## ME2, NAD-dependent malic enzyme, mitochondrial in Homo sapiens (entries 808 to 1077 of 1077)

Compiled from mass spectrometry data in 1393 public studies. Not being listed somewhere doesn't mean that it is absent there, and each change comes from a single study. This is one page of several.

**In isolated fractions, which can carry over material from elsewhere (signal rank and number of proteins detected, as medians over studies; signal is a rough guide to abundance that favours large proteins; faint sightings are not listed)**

K562 cells, mitochondria | no. 100 of 3100 (1 study)
U2OS cells, mitochondria | no. 100 of 2100 (1 study)
HEK293 cells, mitochondria | no. 130 of 2900 (7 studies, 51 to 520)
K562 cells, mitochondria soluble fraction | no. 160 of 2200 (1 study)
U2OS cells, mitochondria-enriched membranes | no. 240 of 3900 (1 study)
HEK293 cells, exported nanoparticle-condensate complexes | no. 210 of 2500 (1 study)
HEK293T cells, mitochondria | no. 220 of 2800 (3 studies, 180 to 660)
U2OS cells, mitochondrial membranes | no. 260 of 3600 (1 study)
HCT116 cells, mitochondria | no. 140 of 1000 (1 study)
MIA PaCa-2 cells, soluble fraction | no. 230 of 2000 (1 study)
PC-3 cells, membranes | no. 360 of 4600 (1 study)
blood plasma, extracellular vesicles | no. 290 of 2700 (2 studies, 190 to 390)
HD-MB03 cells, nucleus | no. 270 of 2200 (1 study)
liver, mitochondria | no. 130 of 480 (1 study)
HEK293 cells, soluble fraction | no. 390 of 4300 (1 study)
BV-173 cells, cell surface | no. 300 of 2500 (1 study)
HEK293 cells, nucleus | no. 230 of 1200 (1 study)
substantia nigra, synaptosomes | no. 220 of 1100 (1 study)
glioblastoma cells, mitochondria-associated membranes | no. 660 of 7500 (1 study)
C-33 A cells, cytoplasm | no. 380 of 2300 (1 study)
HCT116 cells, nucleus | no. 520 of 4100 (2 studies, 310 to 720)
gastric mucus, mucus | no. 270 of 970 (1 study)
bone marrow, extracellular vesicles | no. 270 of 950 (1 study)
induced pluripotent stem cells, mitochondria-enriched membranes | no. 520 of 3300 (1 study)
umbilical vein endothelial cells, mitochondria | no. 490 of 2900 (1 study)
angular gyrus, Sarkosyl-soluble fraction | no. 600 of 4000 (1 study)
IMR-90 cells, soluble fraction | no. 790 of 7100 (1 study)
fibroblasts, mitochondria | no. 470 of 2300 (1 study)
LAPC-4 cells, extracellular vesicles | no. 730 of 5600 (1 study)
HCT116 cells, cytoplasm | no. 530 of 3000 (2 studies, 470 to 590)
cerebral cortex, synaptoneurosomes | no. 740 of 5400 (1 study)
HEK293F cells, microsomes | no. 600 of 3500 (1 study)
spinal cord, synaptoneurosomes | no. 790 of 5500 (1 study)
MOLM-13 cells, mitochondria | no. 500 of 2100 (1 study)
umbilical vein endothelial cells, mitochondria (Homo sapiens with Acinetobacter baumannii) | no. 550 of 2600 (1 study)
apoptotic bodies, extracellular vesicles | no. 540 of 2200 (1 study)
BLaER1 cells, chromatin | no. 790 of 4800 (1 study)
hippocampus, RIPA buffer extract | no. 740 of 4200 (1 study)
iPSC-derived cortical neurons, insoluble fraction | no. 660 of 3200 (1 study)
myeloma plasma cells, cell surface | no. 530 of 2000 (1 study)
NCCIT cells, membranes | no. 690 of 3400 (1 study)
LNCaP cells, extracellular vesicles | no. 750 of 3800 (1 study)
HEK293F cells, cytoplasm | no. 920 of 5700 (1 study)
L363 cells, cell surface | no. 660 of 3000 (1 study)
adipocytes, mitochondria | no. 550 of 2000 (1 study)
MDS-L cells, nucleus | no. 610 of 2400 (1 study)
Jurkat cells, extracellular vesicles | no. 840 of 4600 (1 study)
fetal cortex cerebroids, insoluble extracellular matrix fraction | no. 640 of 2500 (1 study)
retina, lysis buffer extract | no. 890 of 4400 (1 study)
RPMI 8226 cells, cell surface | no. 660 of 2400 (1 study)
fibroblasts, organelles | no. 1100 of 6700 (1 study)
HEK293 cells, nucleoplasm | no. 880 of 4000 (1 study)
metastatic melanoma tissue, extracellular vesicles | no. 1100 of 6000 (1 study)
engineered vascular tissue, soluble extract | no. 1300 of 8100 (1 study)
TOM-1 cells, cell surface | no. 690 of 2300 (1 study)
angular gyrus, sarkosyl-insoluble fraction | no. 1300 of 7500 (1 study)
RS4;11 cells, cell surface | no. 750 of 2600 (1 study)
ASC52telo cells, extracellular vesicles | no. 900 of 3700 (1 study)
fibroblasts, organelles (Homo sapiens with Murine respirovirus) | no. 1200 of 6700 (1 study)
fibroblasts, nucleus | no. 1200 of 6600 (1 study)
white matter, extracellular vesicles | no. 890 of 3500 (1 study)
retina, RIPA buffer extract | no. 1000 of 4600 (1 study)
kidney organoids, cellular fraction | no. 990 of 4100 (1 study)
AMO-1 cells, cell surface | no. 940 of 3400 (1 study)
fibroblasts, nucleus (Homo sapiens with Murine respirovirus) | no. 1300 of 6600 (1 study)
BEAS-2B cells, cytoplasm | no. 1100 of 3800 (1 study)
MDA-MB-231 cells, membranes | no. 1300 of 4300 (1 study)
HBEC34-KT cells, culture medium | no. 1400 of 5000 (1 study)

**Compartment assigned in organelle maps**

mitochondrion | U2OS cells, Flp-In 293 cells, MRC-5 cells, fibroblasts, HFFF2 cells, liver, HEK293 cells, SGBS adipocytes, THP-1 cells, iPSC-CMs, CFBE41o- cells, A549 cells

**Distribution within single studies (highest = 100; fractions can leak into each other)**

biliary tract cancer cell lines 100, pleura cancer cell lines 73, endometrium cancer cell lines 62, lung cancer cell lines 61, down to pancreas cancer cell lines 34
HCC1187 cells 100, BT-549 cells 72, HCC1954 cells 57, HCC70 cells 49, down to LCC2 cells 26
HCC2157 cells 100, HCC1599 cells 92, BT-549 cells 89, MDA-MB-468 cells 76, down to HCC1937 cells 48
Kupffer cells 100, hepatic stellate cells 13, liver sinusoidal endothelial cells 9, hepatocytes 7
RKO cells 100, induced pluripotent stem cells 46, HT-29 cells 37
HL-60 cells 100, ME-1 cells 45, MM1 cells 41, Kasumi-1 cells 39, down to UT-7 cells 12
G-361 cells 100, SK-MEL-1 cells 59, SK-MEL-3 cells 53, SH-4 cells 52, down to RPMI-7951 cells 37
MN-60 cells 100, MHH-CALL-2 cells 92, ALL-PO cells 87, TALL-104 cells 82, down to PEER cells 38
TT cells 100, COR-L24 cells 46, SU.86.86 cells 34, KYSE-270 cells 29
fractions of trophectoderm stem cells: nanovesicles 100, whole 43
Jurkat cells 100, SK-N-AS cells 40, HEK293T cells 28, CAL-33 cells 24
stromal vascular fraction 100, adipocytes 46, white adipose tissue 43
PLC/PRF/5 cells 100, Huh7 cells 99, SNU-182 cells 77, SNU-387 cells 68, down to HLE cells 35
Jurkat cells 100, SK-MEL-2 cells 59, NCI-H2030 cells 54, BLM cells 52, down to MCF7 cells 8
MIA PaCa-2 cells 100, PANC-1 cells 46, Panc 10.05 cells 38, AsPC-1 cells 23, down to SW1990 cells 9
RKO cells 100, Jurkat cells 90, LNCaP cells 75, A549 cells 48, down to MCF7 cells 12
PLC/PRF/5 cells 100, Huh7 cells 100, SNU-182 cells 77, SNU-387 cells 69, down to PH5CM-LTb1 cells 32
GIN31 cells 100, astrocytes 98, GIN8 cells 72, GIN28 cells 28
astrocytes membranes 100, GIN31 cells membranes 69, GIN8 cells membranes 59, GIN28 cells membranes 28
PANC-1 cells 100, PANC-1 and stellate cell co-culture 88, pancreatic stellate cells 47
A2780 cells 100, JHOC-5 cells 95, SK-OV-3 cells 81, OVSAHO cells 78, down to CaOV3 cells 39
gastric tumor tissue 100, gastric tumor tissue immune cells 63, gastric tumor stroma 45
NOMO-1 cells 100, K562 cells 46, MOLM-16 cells 28
MCF10A cells 100, BT-549 cells 52, MDA-MB-231 cells 35
fractions of HEK293T cells: whole 100, REEP5-positive ER membrane vesicles 53, microsomes 29
fractions of HEK293T cells: whole 100, SEC61b-positive ER membrane vesicles 57, microsomes 35
fractions of MDA-MB-231 cells: motile vesicles 100, large extracellular vesicles 51, blebbisomes 45, small extracellular vesicles 12

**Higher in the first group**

human 22Rv1 prostate cancer cells vs human RWPE-1 benign prostate epithelial cells; 22Rv1 prostate cancer cells vs benign RWPE-1 cells, both in MEM: 3.5× (n=3)
human A1847 ovarian cancer cells; thalidomide-degrader-resistant vs parental: 1.7× (n=4)
primary B cells isolated from human peripheral blood and cultured; EBV infection (14 days) vs uninfected: 1.4× (n=3)
primary B cells isolated from human peripheral blood and cultured; EBV infection (28 days) vs uninfected: 1.5× (n=3)
sorted CD14++CD16- classical blood monocytes of adults; ARDS vs healthy control: 2.6× (n=4)
surgically resected breast tissue from patients with triple-negative breast cancer; triple-negative breast tumor vs matched adjacent non-tumor tissue: 1.8× (n=9)
10-week cortical organoids differentiated from human induced pluripotent stem cells vs human induced pluripotent stem cells (UCLiOO017-A-1 line); cortical organoids (IDMA medium) vs undifferentiated iPSCs: 3× (n=3)
10-week cortical organoids differentiated from human induced pluripotent stem cells vs human induced pluripotent stem cells (UCLiOO017-A-1 line); cortical organoids (BrainPhys medium) vs undifferentiated iPSCs: 3.8× (n=3)
human neocortex-derived neuroepithelial stem cell cultures; 30 days of differentiation vs undifferentiated stem cells: 1.9× (n=3)
human neocortex-derived neuroepithelial stem cell cultures; 60 days of differentiation vs undifferentiated stem cells: 2× (n=3)
human neocortex-derived neuroepithelial stem cell cultures; 90 days of differentiation vs undifferentiated stem cells: 1.9× (n=3)
human neocortex-derived neuroepithelial stem cell cultures; 120 days of differentiation vs undifferentiated stem cells: 1.7× (n=2)
adipocytes differentiated in culture from stromal vascular fraction cells of human subcutaneous adipose tissue; rosiglitazone vs solvent control: 2.2× (n=7)
human HCT116 colorectal cancer cells; BRG1 knockout after 8 months vs early time point: 1.7× (n=2)
human HEK293 cells; MFN2-FLAG re-expression vs MFN2 knockout: 1.5× (n=5)
human HEK293T cells; TIMMDC1 knockout vs wild type: 1.7× (n=3)
human induced pluripotent stem cells undergoing hepatogenic differentiation; day 12 of HC3X differentiation vs day 0 undifferentiated: 1.6× (n=4)
human induced pluripotent stem cells undergoing hepatogenic differentiation; day 20 of HC3X differentiation vs day 0 undifferentiated: 2.1× (n=4)
human HFF-1 foreskin fibroblasts; HCMV infection (48 h) vs mock, in wild-type cells: 1.7× (n=4)
human HFF-1 foreskin fibroblasts; HCMV infection (72 h) vs mock, in wild-type cells: 2× (n=4)
human HFF-1 foreskin fibroblasts; HCMV infection (48 h) vs mock, in ZAP knockout cells: 1.8× (n=4)
human HFF-1 foreskin fibroblasts; HCMV infection (72 h) vs mock, in ZAP knockout cells: 1.9× (n=4)
human HMC3 microglial cells; narciclasine (24 h) vs DMSO: 1.8× (n=3)
human HMC3 microglial cells; Torin2 (24 h) vs DMSO: 1.6× (n=3)
human Huh7 hepatoma cells; MERS-CoV infection (24 h) vs mock: 1.4× (n=3)
human IMR-32 neuroblastoma cells stably transduced with shRNA lentivirus; PHLDA1 silencing vs control shRNA: 2× (n=5)
NP-40-insoluble fraction of human IMR90 lung fibroblasts; replicative senescent vs proliferative: 1.6× (n=4)
NP-40-insoluble fraction of human IMR90 lung fibroblasts; replicative senescent vs proliferative, both ATP-supplemented: 1.5× (n=4)
induced hepatocytes differentiated from human iPSCs in culture vs human induced pluripotent stem cells; induced hepatocytes vs iPSCs, both control: 1.8× (n=5)
human hiPSC-derived Ngn2-induced neurons vs human hiPSCs; Ngn2-induced neurons (18 days) vs hiPSCs: 2.3× (n=2)
H9 human embryonic stem cells differentiating into induced neurons by NGN2 induction; day 4 vs day 0 of neuronal differentiation: 1.3× (n=2)
H9 human embryonic stem cells differentiating into induced neurons by NGN2 induction; day 6 vs day 0 of neuronal differentiation: 1.4× (n=2)
H9 human embryonic stem cells differentiating into induced neurons by NGN2 induction; day 8 vs day 0 of neuronal differentiation: 1.4× (n=2)
H9 human embryonic stem cells differentiating into induced neurons by NGN2 induction; day 10 vs day 0 of neuronal differentiation: 1.4× (n=2)
H9 human embryonic stem cells differentiating into induced neurons by NGN2 induction; day 12 vs day 0 of neuronal differentiation: 1.4× (n=2)
human iPSC-derived NGN2-induced glial-free excitatory neurons (igNeurons) differentiated from iPSCs; 9 days of differentiation vs undifferentiated iPSCs: 1.7× (n=3)
human iPSC-derived NGN2-induced glial-free excitatory neurons (igNeurons) differentiated from iPSCs; day 40 neurons vs undifferentiated iPSCs: 1.9× (n=3)
human iPSC-derived cells carrying doxycycline-inducible NGN2, cultured feeder-free; day 14 of neuronal induction vs undifferentiated iPSCs: 1.6× (n=3)
human induced pluripotent stem cells 201B7 vs human dermal fibroblasts HDF1388 in culture; iPSC 201B7 vs parental dermal fibroblasts: 2.7× (n=3)
infrarenal abdominal aorta tissue from human adults; aneurysm tissue without thrombus vs control aorta: 5.3× (n=5)
human iPSC-derived cardiomyocytes; day 60 vs day 5 of maturation, wild type: 4.7× (n=3)
human iPSC-derived cardiomyocytes; day 60 vs day 5 of maturation, cTnC D65A mutant: 3.6× (n=3)
human KOLF2.1J iPSCs differentiated into neurons in culture; day 7 of neuronal differentiation vs undifferentiated iPSCs: 1.7× (n=5)
human KOLF2.1J iPSCs differentiated into neurons in culture; day 10 of neuronal differentiation vs undifferentiated iPSCs: 2.3× (n=5)
human KOLF2.1J iPSCs differentiated into neurons in culture; day 14 of neuronal differentiation vs undifferentiated iPSCs: 2.2× (n=5)
human KOLF2.1J iPSCs differentiated into neurons in culture; day 21 of neuronal differentiation vs undifferentiated iPSCs: 2.2× (n=5)
human KOLF2.1J iPSCs differentiated into neurons in culture; day 28 of neuronal differentiation vs undifferentiated iPSCs: 2× (n=5)
human NGN3-inducible iPSC-derived neurons (NGN3m line) differentiated in culture; day 5 vs day 0 of doxycycline-induced NGN3 differentiation: 1.8× (n=3)
human NGN3-inducible iPSC-derived neurons (NGN3m line) differentiated in culture; day 5 vs day 3 of doxycycline-induced NGN3 differentiation: 1.6× (n=3)
human Ff-I01 iPSCs differentiated into hepatocyte-like cells in 2D culture; day 4 of differentiation vs day 0 iPSCs: 1.7× (n=2)
human Ff-I01 iPSCs differentiated into hepatocyte-like cells in 2D culture; day 7 of differentiation vs day 0 iPSCs: 2.2× (n=3)
human Ff-I01 iPSCs differentiated into hepatocyte-like cells in 2D culture; day 9 of differentiation vs day 0 iPSCs: 1.5× (n=3)
human Ff-I01 iPSCs differentiated into hepatocyte-like cells in 2D culture; day 11 of differentiation vs day 0 iPSCs: 1.4× (n=3); this study has 3 more such comparisons
human jejunal enteroids derived from adult stem cells; basal-out suspension culture vs Matrigel culture, both in differentiation medium for 6 days: 1.8× (n=4)
human JMSU1 bladder cancer cells; erdafitinib-resistant vs parental: 1.6× (n=3)
human K562 chronic myeloid leukemia cells and their imatinib-resistant derivative ImR; imatinib-resistant ImR vs parental K562, both drug-free: 1.6× (n=4)
adjacent non-tumour kidney tissue from patients with chromophobe renal cell carcinoma; chromophobe renal cell carcinoma tumour vs adjacent healthy kidney tissue: 1.9× (n=10)
immortalized human KM155C25 skeletal muscle satellite cells; differentiation day 3 (72 h) vs proliferating myoblasts (day -1): 1.4× (n=3)
immortalized human KM155C25 skeletal muscle satellite cells; differentiation day 4 (96 h) vs proliferating myoblasts (day -1): 1.4× (n=3)
liver tissue from patients with hepatocellular carcinoma; hepatocellular carcinoma tumor vs adjacent non-tumor tissue: 2.2× (n=124)
liver tissue of hepatocellular carcinoma patients; hepatocellular carcinoma tumor vs matched adjacent non-tumor tissue: 2× (n=8)
formalin-fixed paraffin-embedded liver tissue from patients with hepatocellular carcinoma; lymphocyte-rich hepatocellular carcinoma vs adjacent normal tissue: 1.8× (n=13)
RIPA-soluble protein fraction of human liver tissue; severe alcohol-related hepatitis vs healthy liver: 2× (n=11)
RIPA-soluble protein fraction of human liver tissue; severe alcohol-related hepatitis vs alcohol-related cirrhosis: 1.9× (n=12)
human LNCaP prostate cancer cells grown in 2D culture; apalutamide-resistant vs parental: 2.2× (n=3)
human LNCaP prostate cancer cells grown as 3D organoids in matrix; bicalutamide-resistant vs parental: 1.8× (n=4)
human LNCaP prostate cancer cells grown as 3D organoids in matrix; apalutamide-resistant vs parental: 2.8× (n=4)
human LNCaP prostate cancer cells vs human RWPE-1 benign prostate epithelial cells; LNCaP prostate cancer cells vs benign RWPE-1 cells, both in MEM: 2.6× (n=3)
human LNCaP cells; compound T (48 h) vs DMSO: 1.5× (n=3)
human MDA-MB-231 breast cancer cells; palbociclib (7 days) vs DMSO, in serum-containing medium: 1.5× (n=2)
human MDA-MB-231 breast cancer cells; palbociclib (7 days) vs DMSO, serum-free medium for the last 24 h: 1.4× (n=3)
human MDA-MB-231 triple-negative breast cancer cells; radioresistant vs parental (radiosensitive): 1.8× (n=3)
human MHH-ES-1 Ewing sarcoma cells with doxycycline-inducible EWSR1-FLI1 shRNA; doxycycline-induced EWSR1-FLI1 knockdown vs untreated: 1.8× (n=3)
human MM.1S multiple myeloma cells; E14 (1 µM, 18 h) vs DMSO: 2.1× (n=4)
human PANC-1 pancreatic cancer cells; RMC-7977 (168 h) vs DMSO: 1.5× (n=3)
formalin-fixed paraffin-embedded pancreas tissue from people; acinar cell carcinoma vs normal: 2.1× (n=9)
formalin-fixed paraffin-embedded pancreas tissue from people; pancreatoblastoma vs normal: 1.7× (n=9)
human ReNcell neural stem cells differentiated into neurons; day 18 vs day 0 of neuronal induction, 2D culture: 1.6× (n=2)
human ReNcell neural stem cells differentiated into neurons; day 8 vs day 0 of neuronal induction, 3D culture: 1.4× (n=2)
human ReNcell neural stem cells differentiated into neurons; day 18 vs day 0 of neuronal induction, 3D culture: 1.4× (n=2)
in vitro differentiated human SGBS adipocytes; 10 µM TBBPA vs DMSO (8 days): 1.7× (n=4)
human SH-SY5Y neuroblastoma cells; differentiation for 10 days vs undifferentiated, wild type: 1.6× (n=3)
full-thickness skin biopsies from leg wounds of healthy older adults; 7 days after wounding vs 1 day after wounding: 1.5× (n=14)
patient-derived SU-DIPGXIII diffuse midline glioma cells; FB23-2 (8 µM, 24 h) vs DMSO: 1.8× (n=3)
human SUM159 breast cancer cells; MZ1-resistant vs parental: 1.8× (n=4)
in vitro stimulated primary human T cells; chronic vs acute stimulation at day 8: 2× (n=3)
PMA-differentiated human THP-1 macrophages; MVA infection (12 h) vs mock-infected (12 h): 1.4× (n=2)
PMA-differentiated human THP-1 macrophages; MVA infection with cytosine arabinoside (12 h) vs mock-infected (12 h): 1.4× (n=2)
PMA-differentiated human THP-1 macrophages vs human THP-1 cells; PMA-differentiated M0 macrophages vs undifferentiated THP-1 monocytes: 1.6× (n=3)
human thymus tissue; type B3 thymoma vs type A thymoma: 2.3× (n=5)
human U-2 OS osteosarcoma cells; CPSF6 knockdown vs non-silencing control, both at 37 °C: 1.7× (n=4)
human U-2 OS osteosarcoma cells; CPSF6 knockdown vs non-silencing control, both at 32 °C: 1.6× (n=4)
human U-2 OS osteosarcoma cells; CPSF6 knockdown vs non-silencing control, both at 39 °C: 1.7× (n=4)
human UM-Chor1 chordoma cells expressing Cas9; TBXT-inhibiting DARPin D4 vs control DARPin E3_5, both with non-targeting sgRNA: 1.6× (n=3)
human UM-Chor1 chordoma cells expressing Cas9; TBXT-inhibiting DARPin D4 vs control DARPin E3_5, both with IGFBP3 knockout: 1.5× (n=3)

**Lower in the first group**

human acute myeloid leukaemia cells; TGS1 knockdown vs control shRNA: 1.7× (n=3)
extracellular vesicles isolated from human amniotic fluid; term vs second trimester gestation: 1.7× (n=6)
primary human brain astrocytes cultured from healthy cortical tissue; SARS-CoV-2 infection vs mock: 1.3× (n=3)
large extracellular vesicles isolated from blood plasma of healthy adults; 7 days storage vs immediate processing, citrate tube: 8.5× (n=3)
human BT-549 breast cancer cells vs human MCF-10A breast epithelial cells; BT-549 triple-negative breast cancer cells vs non-tumorigenic MCF-10A cells: 1.9× (n=9)
colon tissue from colorectal cancer patients; colorectal cancer tumor vs adjacent normal tissue: 1.6× (n=45)
human DU145 prostate cancer cells; GC7 vs untreated: 1.5× (n=3)
primary normal human epidermal keratinocytes (NHEK) expanded in culture; UVA irradiation (7 days) vs unirradiated: quantified only in control 7 d (n=3)
esophageal biopsies from humans; Barrett's esophagus vs normal esophagus: 2.7× (n=5)
human H460 lung cancer cells; TM9SF2 knockdown vs non-targeting shRNA control: 1.8× (n=3)
human HEK293 cells; MFN2 knockout vs wild type: 1.5× (n=5)
immature hepatocytes (day 16 of differentiation) derived from human embryonic stem cells; HNF4A DNA-binding domain deletion vs wild type, at day 16: 1.8× (n=4)
human HL-60 acute myeloid leukemia cells; venetoclax-azacitidine resistant subline vs parental: 1.5× (n=4)
human HT-29 colorectal adenocarcinoma cells; 25 µM mitragynine (24 h) vs DMSO vehicle: 1.8× (n=5)
human HT-29 colorectal adenocarcinoma cells; 50 µM mitragynine (24 h) vs DMSO vehicle: 2.1× (n=5)
proliferative early-passage human IMR90 lung fibroblasts; hydrogen peroxide (2 h, lysed 24 h later) vs untreated: 1.6× (n=3)
human K029A melanoma cells; chronic BRAF-inhibitor resistant vs parental, both DMSO-treated: 2.1× (n=3)
surgically resected lung tissue from lung adenocarcinoma patients; lung adenocarcinoma vs matched adjacent normal lung: 3.4× (n=22)
human MCF7 breast cancer cells; long-term estrogen-deprived (LTED) vs parental, both serum-starved and unstimulated: 3× (n=3)
human MCF7 breast cancer cells; tamoxifen-resistant (TAMR) vs parental, both serum-starved and unstimulated: 1.7× (n=3)
human MCF7 breast cancer cells; long-term estrogen-deprived (LTED) cells in their own estrogen-free medium vs parental cells in normal medium: 2.5× (n=3)
human MCF7 breast cancer cells; tamoxifen-resistant (TAMR) cells with 4-hydroxytamoxifen vs parental cells in normal medium: 2.2× (n=3)
human MCF7 breast cancer cells; long-term estrogen deprivation vs parental regular medium: 2.7× (n=3)
human MDA-MB-231 triple-negative breast cancer cells; TR-57 (150 nM, 48 h) vs DMSO vehicle: 4.4× (n=11)
human MDA-MB-231 breast cancer cells vs human MCF-10A breast epithelial cells; MDA-MB-231 triple-negative breast cancer cells vs non-tumorigenic MCF-10A cells: 2.9× (n=9)
human MDA-MB-231 breast cancer cells; wild-type CXCR4 overexpression vs control: 4.7× (n=3)
primary human myotubes differentiated in culture from skeletal muscle myoblasts in serum-free medium; day 10 vs day 1 of differentiation, without IGF1: 1.6× (n=4)
laser-microdissected cells from formalin-fixed prostate tissue of a patient with signet ring cell carcinoma; signet ring carcinoma cells vs non-cancerous epithelial cells: 2.6× (n=3)
right ventricular myocardium of human hearts; HFrEF with right ventricular dysfunction vs non-failing donor hearts: 1.5× (n=10)
sonicate fluid from arthroplasty components removed at revision surgery from people; periprosthetic joint infection vs non-infectious arthroplasty failure: 2.5× (n=24)
sputum of adults and adolescents; primary ciliary dyskinesia vs cystic fibrosis before therapy: 2.2× (n=29)
sputum of people with cystic fibrosis; ELX/TEZ/IVA treatment vs baseline before treatment: 1.6× (n=23)
human SW620 colorectal adenocarcinoma cells vs human SW480 colorectal adenocarcinoma cells; SW620 vs SW480 cells: 1.4× (n=3)
human WaGa Merkel cell carcinoma cells; TA shRNA knockdown vs wild type (10 days): 1.9× (n=3)
human WERI-RB1 retinoblastoma cells; etoposide-resistant WERI-ETOR vs parental WERI-RB1: 2.3× (n=5)

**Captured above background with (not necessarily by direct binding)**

lysosome immunoprecipitates (LysoIP, HA-tagged) from patient-derived glioblastoma stem-like cells vs FLAG-tag control immunoprecipitates from patient-derived glioblastoma stem-like cells; HA lysosome IP vs FLAG control IP, both DMSO-treated: 2.3× (n=4)
streptavidin pull-downs of biotinylated proteins from human HCT116 cells expressing endogenous miniTurbo fusions; TOM20-miniTurbo BioID vs CPT1A-miniTurbo BioID control: 65× (n=2)
poly(A) RNA-bound proteins from mitochondria isolated from 4-thiouridine-labelled human HEK293e cells; UV crosslinked vs non-crosslinked: quantified only in crosslinked (n=3)
streptavidin pull-downs of biotinylated proteins from mitochondria of human HEK293 Flp-In T-REx cells expressing BirA* fusions; GTPBP8-BirA* vs mitochondrial targeting sequence-BirA* control: 3.8× (n=3)
streptavidin pull-downs of biotinylated proteins from mitochondria of human HEK293 Flp-In T-REx cells expressing BirA* fusions; GTPBP8 S124A-BirA* vs mitochondrial targeting sequence-BirA* control: 3.8× (n=3)
streptavidin pull-downs of biotin-labelled proteins from human HEK293 cells expressing mitochondrial matrix-targeted APEX2; MTS-APEX2 labelling pull-down vs negative control: 39× (n=3)
streptavidin pull-downs from methanol-fixed human HEK293T cells expressing profilin 1 variants, labelled in trans with antibody-APEX2; SunTag-tagged PFN1 C71G vs untagged PFN1 C71G: 3.1× (n=3)
probe-labelled proteins enriched by NeutrAvidin pull-down from human Jurkat cells; probe XO44 (2 µM, 1 h) vs DMSO: 6.2× (n=3)
probe-labelled proteins enriched by NeutrAvidin pull-down from human Jurkat cells; probe 5a (2 µM, 1 h) vs DMSO: 3.2× (n=3)
probe-labelled proteins enriched by NeutrAvidin pull-down from human Jurkat cells; probe 5b (2 µM, 1 h) vs DMSO: 15× (n=3)
probe-labelled proteins enriched by NeutrAvidin pull-down from human Jurkat cells; probe 5c (2 µM, 1 h) vs DMSO: 10× (n=3); this study has 2 more such comparisons
XO44 probe pull-downs from human MV4-11 cells; 1 µM XO44 probe vs no probe (DMSO only): 11× (n=2)

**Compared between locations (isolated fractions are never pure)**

Homo sapiens A549 cells; late vs early endosomes, infected without amphotericin B: 1.6× higher (n=3)
Homo sapiens; primary adipocytes vs stromal vascular fraction: 2.2× lower (n=7)
extracellular vesicles isolated by density gradient from postmortem brain tissue of individuals with Alzheimer's disease; density fraction 4 (endo-lysosomal-enriched EVs) vs fraction 1 (plasma membrane-enriched EVs): 1.6× lower (n=8)
extracellular vesicles isolated by density gradient from postmortem brain tissue of individuals with Alzheimer's disease; density fraction 7 (mitochondria-enriched EVs) vs fraction 4 (endo-lysosomal-enriched EVs): 3.1× higher (n=8)
extracellular vesicles isolated by density gradient from postmortem brain tissue of individuals with Alzheimer's disease; density fraction 8 vs fraction 1: 2.8× higher (n=5)
archival FFPE triple-negative breast cancer tissue, laser-microdissected cellular neighborhoods; immune-enriched vs tumor-enriched cellular neighborhood: 3.4× higher (n=4)
Homo sapiens culture medium; CAF secretome vs colorectal cancer cell secretome: 1.3× higher (n=9)
Homo sapiens CD4+ T cells; membrane/organelle fraction vs cytosol, resting cells: 4× higher (n=3)
Homo sapiens cultured cells; nucleus vs cytoplasm in mock-infected cells: 11× lower (n=4)
Homo sapiens; cultured fibroblasts vs cultured keratinocytes: 2.6× lower (n=5)
Homo sapiens foreskin fibroblasts; nuclear vs cytoplasmic fraction, mock-infected: 15× lower (n=3)
Homo sapiens; tumor cell regions vs cancer-associated fibroblast regions: 2.2× higher (n=3)
Homo sapiens HEK293F cells; nuclear fraction vs cytoplasmic fraction: 3.5× lower (n=4)
human HEK293T cells expressing cleavable epitope-tagged REEP5; microsomes vs cell lysate: 3.5× lower (n=3)
human HEK293T cells expressing cleavable epitope-tagged SEC61b; microsomes vs cell lysate: 2.8× lower (n=3)
Homo sapiens; hepatic stellate cells vs hepatocytes: 2× higher (n=3)
Homo sapiens; hiPS cells vs HEK293 cells, both carrying inducible KRAB-dCas9: 2.2× higher (n=3)
extracellular vesicles from conditioned medium of human Jurkat cells; 30,000 g pellet vs 10,000 g pellet: 4.3× lower (n=3)
extracellular vesicles from conditioned medium of human Jurkat cells; 100,000 g pellet vs 10,000 g pellet: 13× lower (n=3)
Homo sapiens; MCF-7 vs HEK293 cells: 5.9× lower (n=3)
extracellular vesicles from human MDA-MB-231 breast cancer cells; MoVes vs small EVs: 8.4× higher (n=3)
Homo sapiens; monocytes vs CD8+ T cells: 1.8× higher (n=4)
Homo sapiens; hSYN1::dTomato+ neurons vs SOX2::EGFP+ progenitors at day 60: 1.3× higher (n=3)
Homo sapiens; islets vs exocrine tissue, non-pregnant: 2.2× higher (n=6)
Homo sapiens; PC3 vs 22RV1 cells, both vehicle controls in full medium: 2.1× higher (n=2)
Homo sapiens; RKO cells vs iPSCs: 2.1× higher (n=3)
Homo sapiens skeletal muscle; type II vs type I fibers, before training: 2.2× lower (n=12)
Homo sapiens skeletal muscle; type II vs type I fibers, before training: 2.5× lower (n=12)
Homo sapiens skeletal muscle fibers; fast-twitch vs slow-twitch fibers, before training: 5.7× lower (n=5)
Homo sapiens; whole adipose tissue vs stromal vascular fraction: 2.2× lower (n=7)

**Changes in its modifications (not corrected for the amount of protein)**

K224 GlyGly(K) remnant of ubiquitin and ISG15 conjugation (P23368): lipid droplets isolated from oleic acid-treated, Mycobacterium tuberculosis-infected human THP-1 macrophages; ISG15 knockdown vs control: 2.5× lower (n=3)
K240 acetylation (P23368): human NCI-H929 multiple myeloma cells; KANSL2 overexpression vs empty-vector control: 2.8× lower (n=4)